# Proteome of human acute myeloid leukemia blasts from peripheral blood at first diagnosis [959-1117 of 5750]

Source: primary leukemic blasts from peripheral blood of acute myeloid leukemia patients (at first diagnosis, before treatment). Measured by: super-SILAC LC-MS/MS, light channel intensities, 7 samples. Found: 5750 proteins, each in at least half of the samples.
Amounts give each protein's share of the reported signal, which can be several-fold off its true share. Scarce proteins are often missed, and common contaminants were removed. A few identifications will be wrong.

{"Gene": "DDX6", "Protein": "Probable ATP-dependent RNA helicase DDX6", "Share (%)": 0.014}
{"Gene": "CHERP", "Protein": "Calcium homeostasis endoplasmic reticulum protein", "Share (%)": 0.014}
{"Gene": "SNRPF", "Protein": "Small nuclear ribonucleoprotein F", "Share (%)": 0.014}
{"Gene": "SF3B4", "Protein": "Splicing factor 3B subunit 4", "Share (%)": 0.014}
{"Gene": "CNOT1", "Protein": "CCR4-NOT transcription complex subunit 1", "Share (%)": 0.014}
{"Gene": "STRAP", "Protein": "Serine-threonine kinase receptor-associated protein", "Share (%)": 0.014}
{"Gene": "TICAM2/TMED7", "Protein": "TIR domain-containing adapter molecule 2", "Share (%)": 0.014}
{"Gene": "RPL36", "Protein": "Large ribosomal subunit protein eL36", "Share (%)": 0.014}
{"Gene": "TTLL12", "Protein": "Tubulin--tyrosine ligase-like protein 12", "Share (%)": 0.014}
{"Gene": "SMARCD2", "Protein": "SWI/SNF-related matrix-associated actin-dependent regulator of chromatin subfamily D member 2", "Share (%)": 0.014}
{"Gene": "RNASE3", "Protein": "Eosinophil cationic protein", "Share (%)": 0.014}
{"Gene": "PRSS57", "Protein": "Serine protease 57", "Share (%)": 0.014}
{"Gene": "EIF3I", "Protein": "Eukaryotic translation initiation factor 3 subunit I", "Share (%)": 0.014}
{"Gene": "SRP9", "Protein": "Signal recognition particle 9 kDa protein", "Share (%)": 0.014}
{"Gene": "DNAJC8", "Protein": "DnaJ homolog subfamily C member 8", "Share (%)": 0.014}
{"Gene": "TFAM", "Protein": "Transcription factor A, mitochondrial", "Share (%)": 0.014}
{"Gene": "CBX5", "Protein": "Chromobox protein homolog 5", "Share (%)": 0.014}
{"Gene": "SOD1", "Protein": "Superoxide dismutase [Cu-Zn]", "Share (%)": 0.014}
{"Gene": "LMAN1", "Protein": "Protein ERGIC-53", "Share (%)": 0.014}
{"Gene": "AFG3L2", "Protein": "Mitochondrial inner membrane m-AAA protease component AFG3L2", "Share (%)": 0.014}
{"Gene": "ILK", "Protein": "Scaffold protein ILK", "Share (%)": 0.014}
{"Gene": "DDX23", "Protein": "Probable ATP-dependent RNA helicase DDX23", "Share (%)": 0.014}
{"Gene": "LYN", "Protein": "Tyrosine-protein kinase Lyn", "Share (%)": 0.014}
{"Gene": "PRKCB", "Protein": "Protein kinase C beta type", "Share (%)": 0.014}
{"Gene": "COX6B1", "Protein": "Cytochrome c oxidase subunit 6B1", "Share (%)": 0.014}
{"Gene": "NAP1L4", "Protein": "Nucleosome assembly protein 1-like 4", "Share (%)": 0.014}
{"Gene": "RAVER1", "Protein": "Ribonucleoprotein PTB-binding 1", "Share (%)": 0.013}
{"Gene": "MSH2", "Protein": "DNA mismatch repair protein Msh2", "Share (%)": 0.013}
{"Gene": "ACAA1", "Protein": "3-ketoacyl-CoA thiolase, peroxisomal", "Share (%)": 0.013}
{"Gene": "GRB2", "Protein": "Growth factor receptor-bound protein 2", "Share (%)": 0.013}
{"Gene": "GET3", "Protein": "ATPase GET3", "Share (%)": 0.013}
{"Gene": "LSM3", "Protein": "U6 snRNA-associated Sm-like protein LSm3", "Share (%)": 0.013}
{"Gene": "ATP5F1D", "Protein": "ATP synthase F(1) complex subunit delta, mitochondrial", "Share (%)": 0.013}
{"Gene": "MTPN", "Protein": "Myotrophin", "Share (%)": 0.013}
{"Gene": "UBE2D3/UBE2D2", "Protein": "Ubiquitin-conjugating enzyme E2 D3", "Share (%)": 0.013}
{"Gene": "CORO7", "Protein": "Coronin-7", "Share (%)": 0.013}
{"Gene": "CAPRIN1", "Protein": "Caprin-1", "Share (%)": 0.013}
{"Gene": "DYNLL1", "Protein": "Dynein light chain 1, cytoplasmic", "Share (%)": 0.013}
{"Gene": "SNRPG/SNRPGP15", "Protein": "Small nuclear ribonucleoprotein G", "Share (%)": 0.013}
{"Gene": "APEH", "Protein": "Acylamino-acid-releasing enzyme", "Share (%)": 0.013}
{"Gene": "GCDH", "Protein": "Glutaryl-CoA dehydrogenase, mitochondrial", "Share (%)": 0.013}
{"Gene": "GLS", "Protein": "Glutaminase kidney isoform, mitochondrial", "Share (%)": 0.013}
{"Gene": "ITGB1", "Protein": "Integrin beta-1", "Share (%)": 0.013}
{"Gene": "SNCA", "Protein": "Alpha-synuclein", "Share (%)": 0.013}
{"Gene": "SFN", "Protein": "14-3-3 protein sigma", "Share (%)": 0.013}
{"Gene": "NUP133", "Protein": "Nuclear pore complex protein Nup133", "Share (%)": 0.013}
{"Gene": "MT-CO1", "Protein": "Cytochrome c oxidase subunit 1", "Share (%)": 0.013}
{"Gene": "PRKCD", "Protein": "Protein kinase C delta type", "Share (%)": 0.013}
{"Gene": "POLD4", "Protein": "DNA polymerase delta subunit 4", "Share (%)": 0.013}
{"Gene": "NARS1", "Protein": "Asparagine--tRNA ligase, cytoplasmic", "Share (%)": 0.013}
{"Gene": "CD74", "Protein": "HLA class II histocompatibility antigen gamma chain", "Share (%)": 0.013}
{"Gene": "SRSF11", "Protein": "Serine/arginine-rich splicing factor 11", "Share (%)": 0.013}
{"Gene": "LSM8", "Protein": "U6 snRNA-associated Sm-like protein LSm8", "Share (%)": 0.013}
{"Gene": "EIF6", "Protein": "Eukaryotic translation initiation factor 6", "Share (%)": 0.013}
{"Gene": "DDX18", "Protein": "ATP-dependent RNA helicase DDX18", "Share (%)": 0.013}
{"Gene": "M6PR", "Protein": "Cation-dependent mannose-6-phosphate receptor", "Share (%)": 0.013}
{"Gene": "RPL32", "Protein": "Large ribosomal subunit protein eL32", "Share (%)": 0.013}
{"Gene": "HSDL2", "Protein": "Hydroxysteroid dehydrogenase-like protein 2", "Share (%)": 0.013}
{"Gene": "SEC11A", "Protein": "Signal peptidase complex catalytic subunit SEC11A", "Share (%)": 0.013}
{"Gene": "RPL37A", "Protein": "Large ribosomal subunit protein eL43", "Share (%)": 0.013}
{"Gene": "ADA", "Protein": "Adenosine deaminase", "Share (%)": 0.013}
{"Gene": "RPA2", "Protein": "Replication protein A 32 kDa subunit", "Share (%)": 0.013}
{"Gene": "SPCS2", "Protein": "Signal peptidase complex subunit 2", "Share (%)": 0.013}
{"Gene": "BCL2L13", "Protein": "Bcl-2-like protein 13", "Share (%)": 0.013}
{"Gene": "EDC4", "Protein": "Enhancer of mRNA-decapping protein 4", "Share (%)": 0.013}
{"Gene": "SEPTIN9", "Protein": "Septin-9", "Share (%)": 0.013}
{"Gene": "ERO1A", "Protein": "ERO1-like protein alpha", "Share (%)": 0.013}
{"Gene": "RNASE2", "Protein": "Non-secretory ribonuclease", "Share (%)": 0.013}
{"Gene": "STT3B", "Protein": "Dolichyl-diphosphooligosaccharide--protein glycosyltransferase subunit STT3B", "Share (%)": 0.013}
{"Gene": "RPS29", "Protein": "Small ribosomal subunit protein uS14", "Share (%)": 0.013}
{"Gene": "MBNL1", "Protein": "Muscleblind-like protein 1", "Share (%)": 0.013}
{"Gene": "DNAJC13", "Protein": "DnaJ homolog subfamily C member 13", "Share (%)": 0.013}
{"Gene": "FKBP4", "Protein": "Peptidyl-prolyl cis-trans isomerase FKBP4", "Share (%)": 0.013}
{"Gene": "SRPRA", "Protein": "Signal recognition particle receptor subunit alpha", "Share (%)": 0.013}
{"Gene": "LPCAT2", "Protein": "Lysophosphatidylcholine acyltransferase 2", "Share (%)": 0.013}
{"Gene": "SARS1", "Protein": "Serine--tRNA ligase, cytoplasmic", "Share (%)": 0.013}
{"Gene": "IGF2BP2", "Protein": "Insulin-like growth factor 2 mRNA-binding protein 2", "Share (%)": 0.013}
{"Gene": "GARS1", "Protein": "Glycine--tRNA ligase", "Share (%)": 0.013}
{"Gene": "DCPS", "Protein": "m7GpppX diphosphatase", "Share (%)": 0.013}
{"Gene": "DPF2", "Protein": "Zinc finger protein ubi-d4", "Share (%)": 0.012}
{"Gene": "PRRC2A", "Protein": "Protein PRRC2A", "Share (%)": 0.012}
{"Gene": "IPO9", "Protein": "Importin-9", "Share (%)": 0.012}
{"Gene": "DCTN1", "Protein": "Dynactin subunit 1", "Share (%)": 0.012}
{"Gene": "VASP", "Protein": "Vasodilator-stimulated phosphoprotein", "Share (%)": 0.012}
{"Gene": "HDLBP", "Protein": "Vigilin", "Share (%)": 0.012}
{"Gene": "ACSL1", "Protein": "Long-chain-fatty-acid--CoA ligase 1", "Share (%)": 0.012}
{"Gene": "ITPR2", "Protein": "Inositol 1,4,5-trisphosphate-gated calcium channel ITPR2", "Share (%)": 0.012}
{"Gene": "LYPLA1", "Protein": "Acyl-protein thioesterase 1", "Share (%)": 0.012}
{"Gene": "SAMM50", "Protein": "Sorting and assembly machinery component 50 homolog", "Share (%)": 0.012}
{"Gene": "NOP2", "Protein": "28S rRNA (cytosine(4447)-C(5))-methyltransferase", "Share (%)": 0.012}
{"Gene": "COPS4", "Protein": "COP9 signalosome complex subunit 4", "Share (%)": 0.012}
{"Gene": "NSUN2", "Protein": "RNA cytosine C(5)-methyltransferase NSUN2", "Share (%)": 0.012}
{"Gene": "UBR4", "Protein": "E3 ubiquitin-protein ligase UBR4", "Share (%)": 0.012}
{"Gene": "GAA", "Protein": "Lysosomal alpha-glucosidase", "Share (%)": 0.012}
{"Gene": "SIN3A", "Protein": "Paired amphipathic helix protein Sin3a", "Share (%)": 0.012}
{"Gene": "LUC7L3", "Protein": "Luc7-like protein 3", "Share (%)": 0.012}
{"Gene": "SERPINA3", "Protein": "Alpha-1-antichymotrypsin", "Share (%)": 0.012}
{"Gene": "GLB1", "Protein": "Beta-galactosidase", "Share (%)": 0.012}
{"Gene": "CTSA", "Protein": "Lysosomal protective protein", "Share (%)": 0.012}
{"Gene": "MAPK14", "Protein": "Mitogen-activated protein kinase 14", "Share (%)": 0.012}
{"Gene": "AHSA1", "Protein": "Activator of 90 kDa heat shock protein ATPase homolog 1", "Share (%)": 0.012}
{"Gene": "LRRFIP1", "Protein": "Leucine-rich repeat flightless-interacting protein 1", "Share (%)": 0.012}
{"Gene": "VWF", "Protein": "von Willebrand factor", "Share (%)": 0.012}
{"Gene": "HMGCL", "Protein": "Hydroxymethylglutaryl-CoA lyase, mitochondrial", "Share (%)": 0.012}
{"Gene": "CRYZ", "Protein": "Quinone oxidoreductase", "Share (%)": 0.012}
{"Gene": "FARSA", "Protein": "Phenylalanine--tRNA ligase alpha subunit", "Share (%)": 0.012}
{"Gene": "MPST", "Protein": "3-mercaptopyruvate sulfurtransferase", "Share (%)": 0.012}
{"Gene": "MRE11", "Protein": "Double-strand break repair protein MRE11", "Share (%)": 0.012}
{"Gene": "LSM4", "Protein": "U6 snRNA-associated Sm-like protein LSm4", "Share (%)": 0.012}
{"Gene": "PRPS1", "Protein": "Ribose-phosphate pyrophosphokinase 1", "Share (%)": 0.012}
{"Gene": "FADD", "Protein": "FAS-associated death domain protein", "Share (%)": 0.012}
{"Gene": "STAG2", "Protein": "Cohesin subunit SA-2", "Share (%)": 0.012}
{"Gene": "GCA", "Protein": "Grancalcin", "Share (%)": 0.012}
{"Gene": "CBX1", "Protein": "Chromobox protein homolog 1", "Share (%)": 0.012}
{"Gene": "H1-0", "Protein": "Histone H1.0", "Share (%)": 0.012}
{"Gene": "CTCF", "Protein": "Transcriptional repressor CTCF", "Share (%)": 0.012}
{"Gene": "GLYR1", "Protein": "Cytokine-like nuclear factor N-PAC", "Share (%)": 0.012}
{"Gene": "USO1", "Protein": "General vesicular transport factor p115", "Share (%)": 0.012}
{"Gene": "NPLOC4", "Protein": "Nuclear protein localization protein 4 homolog", "Share (%)": 0.012}
{"Gene": "RPL35", "Protein": "Large ribosomal subunit protein uL29", "Share (%)": 0.012}
{"Gene": "MARS1", "Protein": "Methionine--tRNA ligase, cytoplasmic", "Share (%)": 0.012}
{"Gene": "FKBP3", "Protein": "Peptidyl-prolyl cis-trans isomerase FKBP3", "Share (%)": 0.012}
{"Gene": "PFAS", "Protein": "Phosphoribosylformylglycinamidine synthase", "Share (%)": 0.012}
{"Gene": "KCNAB2", "Protein": "Voltage-gated potassium channel subunit beta-2", "Share (%)": 0.012}
{"Gene": "PRP4K", "Protein": "Serine/threonine-protein kinase PRP4 homolog", "Share (%)": 0.012}
{"Gene": "SMARCE1", "Protein": "SWI/SNF-related matrix-associated actin-dependent regulator of chromatin subfamily E member 1", "Share (%)": 0.012}
{"Gene": "ATP5MK", "Protein": "ATP synthase F(0) complex subunit k, mitochondrial", "Share (%)": 0.012}
{"Gene": "RNF213", "Protein": "E3 ubiquitin-protein ligase RNF213", "Share (%)": 0.012}
{"Gene": "NDUFS2", "Protein": "NADH dehydrogenase [ubiquinone] iron-sulfur protein 2, mitochondrial", "Share (%)": 0.012}
{"Gene": "POLDIP3", "Protein": "Polymerase delta-interacting protein 3", "Share (%)": 0.012}
{"Gene": "NUP214", "Protein": "Nuclear pore complex protein Nup214", "Share (%)": 0.012}
{"Gene": "HIBCH", "Protein": "3-hydroxyisobutyryl-CoA hydrolase, mitochondrial", "Share (%)": 0.012}
{"Gene": "NAPRT", "Protein": "Nicotinate phosphoribosyltransferase", "Share (%)": 0.012}
{"Gene": "TMED9", "Protein": "Transmembrane emp24 domain-containing protein 9", "Share (%)": 0.012}
{"Gene": "LIG3", "Protein": "DNA ligase 3", "Share (%)": 0.012}
{"Gene": "SCFD1", "Protein": "Sec1 family domain-containing protein 1", "Share (%)": 0.012}
{"Gene": "DCXR", "Protein": "L-xylulose reductase", "Share (%)": 0.012}
{"Gene": "LRRC47", "Protein": "Leucine-rich repeat-containing protein 47", "Share (%)": 0.012}
{"Gene": "TSNAX", "Protein": "Translin-associated protein X", "Share (%)": 0.012}
{"Gene": "AGK", "Protein": "Acylglycerol kinase, mitochondrial", "Share (%)": 0.012}
{"Gene": "TRIM25", "Protein": "E3 ubiquitin/ISG15 ligase TRIM25", "Share (%)": 0.012}
{"Gene": "EIF4G2", "Protein": "Eukaryotic translation initiation factor 4 gamma 2", "Share (%)": 0.012}
{"Gene": "ACAD9", "Protein": "Complex I assembly factor ACAD9, mitochondrial", "Share (%)": 0.011}
{"Gene": "MTAP", "Protein": "S-methyl-5'-thioadenosine phosphorylase", "Share (%)": 0.011}
{"Gene": "SPTA1", "Protein": "Spectrin alpha chain, erythrocytic 1", "Share (%)": 0.011}
{"Gene": "NUP107", "Protein": "Nuclear pore complex protein Nup107", "Share (%)": 0.011}
{"Gene": "PYGB", "Protein": "Glycogen phosphorylase, brain form", "Share (%)": 0.011}
{"Gene": "IPO7", "Protein": "Importin-7", "Share (%)": 0.011}
{"Gene": "RPL36AL", "Protein": "Ribosomal protein eL42-like", "Share (%)": 0.011}
{"Gene": "USP39", "Protein": "Ubiquitin carboxyl-terminal hydrolase 39", "Share (%)": 0.011}
{"Gene": "CYFIP1", "Protein": "Cytoplasmic FMR1-interacting protein 1", "Share (%)": 0.011}
{"Gene": "PSMD14", "Protein": "26S proteasome non-ATPase regulatory subunit 14", "Share (%)": 0.011}
{"Gene": "PPIF", "Protein": "Peptidyl-prolyl cis-trans isomerase F, mitochondrial", "Share (%)": 0.011}
{"Gene": "XPNPEP1", "Protein": "Xaa-Pro aminopeptidase 1", "Share (%)": 0.011}
{"Gene": "SORD", "Protein": "Sorbitol dehydrogenase", "Share (%)": 0.011}
{"Gene": "CDV3", "Protein": "Protein CDV3 homolog", "Share (%)": 0.011}
{"Gene": "BLM", "Protein": "RecQ-like DNA helicase BLM", "Share (%)": 0.011}
{"Gene": "ADPGK", "Protein": "ADP-dependent glucokinase", "Share (%)": 0.011}
{"Gene": "RAB32", "Protein": "Ras-related protein Rab-32", "Share (%)": 0.011}